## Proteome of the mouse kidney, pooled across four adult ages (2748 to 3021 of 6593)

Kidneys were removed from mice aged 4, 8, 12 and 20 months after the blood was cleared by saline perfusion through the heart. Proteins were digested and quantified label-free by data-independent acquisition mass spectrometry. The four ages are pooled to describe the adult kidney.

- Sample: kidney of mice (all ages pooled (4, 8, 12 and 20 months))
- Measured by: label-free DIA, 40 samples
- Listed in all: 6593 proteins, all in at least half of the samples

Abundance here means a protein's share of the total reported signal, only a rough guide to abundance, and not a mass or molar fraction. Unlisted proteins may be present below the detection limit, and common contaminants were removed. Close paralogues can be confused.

Exocyst complex component 1 (Exoc1): 25 ppm; Patatin-like phospholipase domain-containing protein 6 (Pnpla6): 25 ppm; Xaa-Pro aminopeptidase 3 (Xpnpep3): 25 ppm; Actin nucleation-promoting factor WASL (Wasl): 25 ppm; Protein SGT1 homolog (Sugt1): 25 ppm; Dipeptidyl peptidase 1 (Ctsc): 25 ppm; Tyrosine-protein kinase CSK (Csk): 25 ppm; Neurolysin, mitochondrial (Nln): 25 ppm; Proton-coupled zinc antiporter SLC30A9, mitochondrial (Slc30a9): 25 ppm; Glycogenin-1 (Gyg1): 24 ppm; Transmembrane protein 214 (Tmem214): 24 ppm; Cytoglobin (Cygb): 24 ppm; Arginine and glutamate-rich protein 1 (Arglu1): 24 ppm; Protein S100-A4 (S100a4): 24 ppm; CTP synthase 2 (Ctps2): 24 ppm; Melanoma inhibitory activity protein 2 (Mia2): 24 ppm; NADH dehydrogenase [ubiquinone] 1 alpha subcomplex assembly factor 2 (Ndufaf2): 24 ppm; Sodium/myo-inositol cotransporter (Slc5a3): 24 ppm; Zinc finger protein ZPR1 (Zpr1): 24 ppm; Nardilysin (Nrdc): 24 ppm; Extracellular calcium-sensing receptor (Casr): 24 ppm; Protein transport protein Sec16A (Sec16a): 24 ppm; Proteasome assembly chaperone 1 (Psmg1): 24 ppm; Major urinary protein 14 (Mup14): 24 ppm, seen in 20 of 40; Zinc finger protein-like 1 (Zfpl1): 24 ppm; Proteasome adapter and scaffold protein ECM29 (Ecpas): 24 ppm; Nuclear factor 1 C-type (Nfic): 24 ppm; Putative monooxygenase p33MONOX (P33monox): 24 ppm.
Heparan-alpha-glucosaminide N-acetyltransferase (Hgsnat): 24 ppm; Glypican-4 (Gpc4): 24 ppm; GTP cyclohydrolase 1 feedback regulatory protein (Gchfr): 24 ppm; Leucyl-cystinyl aminopeptidase (Lnpep): 24 ppm; Protein S100-A1 (S100a1): 24 ppm; Protein wntless homolog (Wls): 24 ppm; Sorting nexin-7 (Snx7): 24 ppm; Protein CEBPZOS (Cebpzos): 24 ppm; Thiosulfate sulfurtransferase (rhodanese)-like domain-containing 1 (Tstd1): 24 ppm; ADP-ribosyl cyclase/cyclic ADP-ribose hydrolase 1 (Cd38): 24 ppm; CDK5 regulatory subunit-associated protein 3 (Cdk5rap3): 24 ppm; Glycosylated lysosomal membrane protein (Glmp): 24 ppm; Dedicator of cytokinesis protein 9 (Dock9): 24 ppm; Small integral membrane protein 8 (Smim8): 24 ppm; Tight junction protein 2 (Tjp2): 24 ppm; SWI/SNF-related matrix-associated actin-dependent regulator of chromatin subfamily A member 5 (Smarca5): 24 ppm; Adenosine 5'-monophosphoramidase HINT3 (Hint3): 24 ppm; Type 1 phosphatidylinositol 4,5-bisphosphate 4-phosphatase (Pip4p1): 24 ppm; Dolichol-phosphate mannosyltransferase subunit 3 (Dpm3): 24 ppm; FERM, ARHGEF and pleckstrin domain-containing protein 1 (Farp1): 24 ppm; Platelet endothelial cell adhesion molecule (Pecam1): 24 ppm; Serine/threonine-protein phosphatase 6 catalytic subunit (Ppp6c): 24 ppm; ATP-dependent RNA helicase DDX39A (Ddx39a): 24 ppm; Multifunctional methyltransferase subunit TRM112-like protein (Trmt112): 24 ppm; Diphosphomevalonate decarboxylase (Mvd): 24 ppm; Biotinidase (Btd): 24 ppm; Protein Hook homolog 3 (Hook3): 24 ppm; L-fucose kinase (Fcsk): 24 ppm.
STE20-like serine/threonine-protein kinase (Slk): 24 ppm; Exopolyphosphatase PRUNE1 (Prune1): 24 ppm; Acyl-coenzyme A thioesterase THEM4 (Them4): 24 ppm; Collagen alpha-1(IV) chain (Col4a1): 24 ppm; NAD-dependent protein deacetylase sirtuin-3 (Sirt3): 24 ppm; Transmembrane protein 106B (Tmem106b): 24 ppm; Developmentally-regulated GTP-binding protein 2 (Drg2): 24 ppm; Microtubule-associated protein 1 light chain 3 beta (Map1lc3b): 24 ppm; Secretory carrier-associated membrane protein 3 (Scamp3): 24 ppm; Vacuolar protein sorting-associated protein 26B (Vps26b): 24 ppm; BAG family molecular chaperone regulator 1 (Bag1): 24 ppm; 5-formyltetrahydrofolate cyclo-ligase (Mthfsl): 24 ppm; Large ribosomal subunit protein uL4m (Mrpl4): 24 ppm; Fibrillin-1 (Fbn1): 24 ppm; Erbin (Erbin): 24 ppm; E3 ubiquitin-protein ligase MARCHF5 (Marchf5): 23 ppm; Solute carrier family 38 member 10 (Slc38a10): 23 ppm; Symplekin (Sympk): 23 ppm; Semaphorin-4B (Sema4b): 23 ppm; Cullin-2 (Cul2): 23 ppm; Ragulator complex protein LAMTOR1 (Lamtor1): 23 ppm; Phospholipase ABHD3 (Abhd3): 23 ppm; Glutathione S-transferase LANCL1 (Lancl1): 23 ppm; YTH domain-containing family protein 3 (Ythdf3): 23 ppm; Laminin subunit beta-1 (Lamb1): 23 ppm; Succinate dehydrogenase assembly factor 2, mitochondrial (Sdhaf2): 23 ppm; UDP-glucuronosyltransferase (Ugt2b34): 23 ppm; Casein kinase I isoform alpha (Csnk1a1): 23 ppm.
Translocating chain-associated membrane protein 1 (Tram1): 23 ppm; Quinone oxidoreductase-like protein 1 (Cryzl1): 23 ppm; Fermitin family homolog 3 (Fermt3): 23 ppm; Carbonyl reductase [NADPH] 3 (Cbr3): 23 ppm; Cell growth regulator with EF hand domain protein 1 (Cgref1): 23 ppm; Histone H2B type 2-E (H2bc21): 23 ppm; Zinc finger ZZ-type and EF-hand domain-containing protein 1 (Zzef1): 23 ppm; Nucleolysin TIAR (Tial1): 23 ppm; H/ACA ribonucleoprotein complex subunit 1 (Gar1): 23 ppm; Arylamine N-acetyltransferase 2 (Nat2): 23 ppm; Eukaryotic translation elongation factor 1 epsilon-1 (Eef1e1): 23 ppm; Long-chain fatty acid transport protein 4 (Slc27a4): 23 ppm; Tyrosine--tRNA ligase, mitochondrial (Yars2): 23 ppm; Rab11 family-interacting protein 3 (Rab11fip3): 23 ppm; Frataxin, mitochondrial (Fxn): 23 ppm; Nuclear pore complex protein Nup155 (Nup155): 23 ppm; AN1-type zinc finger protein 6 (Zfand6): 23 ppm; Chromatin target of PRMT1 protein (Chtop): 23 ppm; E3 UFM1-protein ligase 1 (Ufl1): 23 ppm; Ras-related protein Rab-5B (Rab5b): 23 ppm; Tyrosine-protein phosphatase non-receptor type 1 (Ptpn1): 23 ppm; CD63 antigen (Cd63): 23 ppm, seen in 39 of 40; Glycolipid transfer protein (Gltp): 23 ppm; Guanylate cyclase soluble subunit beta-1 (Gucy1b1): 23 ppm; Solute carrier family 22 member 4 (Slc22a4): 23 ppm; Translocon-associated protein subunit gamma (Ssr3): 23 ppm; Geranylgeranyl transferase type-2 subunit beta (Rabggtb): 23 ppm; Endophilin-B1 (Sh3glb1): 23 ppm.
AP2-associated protein kinase 1 (Aak1): 23 ppm; Guanine nucleotide exchange factor MSS4 (Rabif): 23 ppm; Ubiquitin carboxyl-terminal hydrolase 2 (Usp2): 23 ppm; Proliferating cell nuclear antigen (Pcna): 23 ppm; Nuclear pore membrane glycoprotein 210 (Nup210): 23 ppm; Erlin-1 (Erlin1): 23 ppm; Large ribosomal subunit protein bL32m (Mrpl32): 23 ppm; Monocarboxylate transporter 5 (Slc16a4): 23 ppm; MOB kinase activator 1B (Mob1b/Mob1a): 23 ppm; Alpha-centractin (Actr1a): 23 ppm; NTF2-related export protein 2 (Nxt2): 23 ppm; DDRGK domain-containing protein 1 (Ddrgk1): 23 ppm; Stromal cell-derived factor 2-like protein 1 (Sdf2l1): 23 ppm; Polycomb group protein ASXL1 (Asxl1): 23 ppm; Oxysterol-binding protein-related protein 9 (Osbpl9): 23 ppm; ER membrane protein complex subunit 10 (Emc10): 23 ppm; Large ribosomal subunit protein mL44 (Mrpl44): 23 ppm; Sodium/hydrogen exchanger 3 (Slc9a3): 23 ppm; Gamma-aminobutyric acid receptor-associated protein (Gabarap): 23 ppm, seen in 32 of 40; Protein deacetylase HDAC6 (Hdac6): 23 ppm; Thioredoxin-related transmembrane protein 4 (Tmx4): 23 ppm; Choline transporter-like protein 1 (Slc44a1): 23 ppm; Peroxisomal membrane protein 11B (Pex11b): 23 ppm; Sorting nexin-17 (Snx17): 23 ppm; ER membrane protein complex subunit 3 (Emc3): 23 ppm; Dual specificity mitogen-activated protein kinase kinase 6 (Map2k6): 23 ppm; Adenylosuccinate synthetase isozyme 1 (Adss1): 23 ppm; Protein phosphatase 3 catalytic subunit alpha (Ppp3ca): 23 ppm.
Ubiquitin-like-conjugating enzyme ATG3 (Atg3): 23 ppm; Leucine carboxyl methyltransferase 1 (Lcmt1): 23 ppm; 5'-3' exonuclease PLD3 (Pld3): 23 ppm; Receptor-interacting serine/threonine-protein kinase 4 (Ripk4): 23 ppm, seen in 39 of 40; Calcium/calmodulin-dependent protein kinase type II subunit delta (Camk2d): 22 ppm; Immunoglobulin kappa variable 5-39 (Igkv5-39): 22 ppm, seen in 38 of 40; Protein Niban 1 (Niban1): 22 ppm; Protein preY, mitochondrial (Pyurf): 22 ppm; Transformer-2 protein homolog alpha (Tra2a): 22 ppm; Kynureninase (Kynu): 22 ppm; Large ribosomal subunit protein bL35m (Mrpl35): 22 ppm; Immunoglobulin kappa variable 10-96 (Igkv10-96): 22 ppm, seen in 34 of 40; Ubiquitin carboxyl-terminal hydrolase 7 (Usp7): 22 ppm; Superkiller complex protein 3 (Skic3): 22 ppm; cAMP-dependent protein kinase catalytic subunit alpha (Prkaca): 22 ppm; Lysosomal alpha-mannosidase (Man2b1): 22 ppm; Sodium-dependent multivitamin transporter (Slc5a6): 22 ppm; 5'-deoxynucleotidase HDDC2 (Hddc2): 22 ppm; ATP synthase mitochondrial F1 complex assembly factor 1 (Atpaf1): 22 ppm; NHL repeat-containing protein 3 (Nhlrc3): 22 ppm; Glycogen [starch] synthase, muscle (Gys1): 22 ppm; Endoglin (Eng): 22 ppm; Switch-associated protein 70 (Swap70): 22 ppm; Protein archease (Zbtb8os): 22 ppm; Nucleoprotein TPR (Tpr): 22 ppm; Stomatin (Stom): 22 ppm; HEAT repeat-containing protein 5B (Heatr5b): 22 ppm; Small ribosomal subunit protein uS17m (Mrps17): 22 ppm.
Presenilin-associated rhomboid-like protein, mitochondrial (Parl): 22 ppm; DmX-like protein 1 (Dmxl1): 22 ppm; Polyglutamine-binding protein 1 (Pqbp1): 22 ppm, seen in 38 of 40; Diablo IAP-binding mitochondrial protein (Diablo): 22 ppm; Polyadenylate-binding protein (Pabpc4): 22 ppm; VIP36-like protein (Lman2l): 22 ppm; Far upstream element (FUSE)-binding protein 3 (Fubp3): 22 ppm; Meiosis regulator and mRNA stability factor 1 (Marf1): 22 ppm, seen in 27 of 40; Galectin-9 (Lgals9): 22 ppm; F-BAR domain only protein 2 (Fcho2): 22 ppm; Vacuolar-sorting protein SNF8 (Snf8): 22 ppm; ATP synthase mitochondrial F1 complex assembly factor 2 (Atpaf2): 22 ppm; Prostaglandin G/H synthase 1 (Ptgs1): 22 ppm; Tyrosine-protein phosphatase non-receptor type 11 (Ptpn11): 22 ppm; Platelet-derived growth factor receptor beta (Pdgfrb): 22 ppm; Pyrethroid hydrolase Ces2e (Ces2e): 22 ppm; Ragulator complex protein LAMTOR3 (Lamtor3): 22 ppm; Monoglyceride lipase (Mgll): 22 ppm; RNA helicase (Ddx23): 22 ppm; DNA topoisomerase 2-beta (Top2b): 22 ppm; Fermitin family homolog 1 (Fermt1): 22 ppm; Lipid droplet-associated hydrolase (Ldah): 22 ppm; Mitochondrial import inner membrane translocase subunit Tim22 (Timm22): 22 ppm; ADP-ribosylation factor-binding protein GGA1 (Gga1): 22 ppm; Rho-associated protein kinase 2 (Rock2): 22 ppm; Nucleolar transcription factor 1 (Ubtf): 22 ppm; Transmembrane 9 superfamily member 1 (Tm9sf1): 22 ppm; Putative phospholipase B-like 2 (Plbd2): 22 ppm.
Protein tyrosine phosphatase type IVA 2 (Ptp4a2): 22 ppm; Microsomal triglyceride transfer protein large subunit (Mttp): 22 ppm; Apoptotic chromatin condensation inducer in the nucleus (Acin1): 22 ppm; Protein disulfide-isomerase A5 (Pdia5): 22 ppm; Sorting nexin-8 (Snx8): 22 ppm; UDP-N-acetylglucosamine--peptide N-acetylglucosaminyltransferase 110 kDa subunit (Ogt): 21 ppm; Molybdenum cofactor biosynthesis protein 1 (Mocs1): 21 ppm; Protein EFR3 homolog A (Efr3a): 21 ppm; SCY1-like protein 2 (Scyl2): 21 ppm; Thialysine N-epsilon-acetyltransferase (Sat2): 21 ppm; Ras-related protein Rab-4A (Rab4a): 21 ppm; Ubiquitin-protein ligase E3A (Ube3a): 21 ppm; Ubiquitin domain-containing protein UBFD1 (Ubfd1): 21 ppm; MISP family member 3 (Misp3): 21 ppm; Translation factor Guf1, mitochondrial (Guf1): 21 ppm; Peroxisomal leader peptide-processing protease (Tysnd1): 21 ppm; Large ribosomal subunit protein uL10m (Mrpl10): 21 ppm; Lysosomal acid phosphatase (Acp2): 21 ppm; Probable ATP-dependent RNA helicase DDX46 (Ddx46): 21 ppm; Large ribosomal subunit protein uL1m (Mrpl1): 21 ppm; Nuclear pore complex protein Nup93 (Nup93): 21 ppm; Mitochondrial fission process protein 1 (Mtfp1): 21 ppm; Asparaginyl-tRNA synthetase (Nars2): 21 ppm; U5 small nuclear ribonucleoprotein 40 kDa protein (Snrnp40): 21 ppm; Mitochondrial outer membrane protein SLC25A46 (Slc25a46): 21 ppm; Metallothionein-2 (Mt2): 21 ppm; CKLF-like MARVEL transmembrane domain-containing protein 4 (Cmtm4): 21 ppm; Histidine--tRNA ligase, mitochondrial (Hars2): 21 ppm.
DnaJ homolog subfamily C member 30, mitochondrial (Dnajc30): 21 ppm, seen in 39 of 40; Small ribosomal subunit protein uS10m (Mrps10): 21 ppm; Aquaporin-4 (Aqp4): 21 ppm; Selenocysteine-specific elongation factor (Eefsec): 21 ppm; Synaptophysin-like protein (Sypl): 21 ppm; Rho-associated protein kinase 1 (Rock1): 21 ppm; APOBEC1 complementation factor (A1cf): 21 ppm; Pre-mRNA-processing factor 6 (Prpf6): 21 ppm; Endothelial differentiation-related factor 1 (Edf1): 21 ppm; Protein phosphatase methylesterase 1 (Ppme1): 21 ppm; Aldehyde dehydrogenase, cytosolic 1 (Aldh1a7): 21 ppm; Required for meiotic nuclear division protein 1 homolog (Rmnd1): 21 ppm; Mitochondrial chaperone BCS1 (Bcs1l): 21 ppm; Vacuole membrane protein 1 (Vmp1): 21 ppm; Ras-related protein Rab-4B (Rab4b): 21 ppm; Alpha-1,3/1,6-mannosyltransferase ALG2 (Alg2): 21 ppm; 1-phosphatidylinositol 4,5-bisphosphate phosphodiesterase eta-1 (Plch1): 21 ppm; Integral membrane protein 2B (Itm2b): 21 ppm; Cysteine--tRNA ligase, cytoplasmic (Cars1): 21 ppm; Huntingtin (Htt): 21 ppm; Large ribosomal subunit protein bL19m (Mrpl19): 21 ppm; Lysocardiolipin acyltransferase 1 (Lclat1): 21 ppm; Immunoglobulin-binding protein 1 (Igbp1): 21 ppm; Engulfment and cell motility protein 3 (Elmo3): 21 ppm; Methyltransferase-like 27 (Mettl27): 21 ppm; Serine--tRNA ligase, mitochondrial (Sars2): 21 ppm; Phosphopantothenoylcysteine decarboxylase (Ppcdc): 21 ppm; 5'-AMP-activated protein kinase catalytic subunit alpha-2 (Prkaa2): 21 ppm.
Epidermal growth factor receptor substrate 15 (Eps15): 21 ppm; Ceramide synthase 6 (Cers6): 21 ppm; TP53-regulated inhibitor of apoptosis 1 (Triap1): 21 ppm; Thioredoxin reductase 3 (Txnrd3): 20 ppm; N-terminal kinase-like protein (Scyl1): 20 ppm; Dehydrogenase/reductase SDR family member 11 (Dhrs11): 20 ppm; Protein FAM234A (Fam234a): 20 ppm; ATP-dependent translocase ABCB1 (Abcb1a): 20 ppm; Dedicator of cytokinesis protein 8 (Dock8): 20 ppm; COMM domain-containing protein 5 (Commd5): 20 ppm; Protein OS-9 (Os9): 20 ppm; Lysophosphatidylserine lipase ABHD12 (Abhd12): 20 ppm; Deoxyribonuclease-1 (Dnase1): 20 ppm; D-aminoacyl-tRNA deacylase 1 (Dtd1): 20 ppm; Proton-coupled zinc antiporter SLC30A1 (Slc30a1): 20 ppm; DCC-interacting protein 13-beta (Appl2): 20 ppm; Protein eva-1 homolog A (Eva1a): 20 ppm; Protein odr-4 homolog (Odr4): 20 ppm; PDZ domain-containing protein GIPC1 (Gipc1): 20 ppm; Immunoglobulin heavy variable V10-3 (Ighv10-1): 20 ppm; Dolichol-phosphate mannosyltransferase subunit 1 (Dpm1): 20 ppm; Protein phosphatase 1G (Ppm1g): 20 ppm.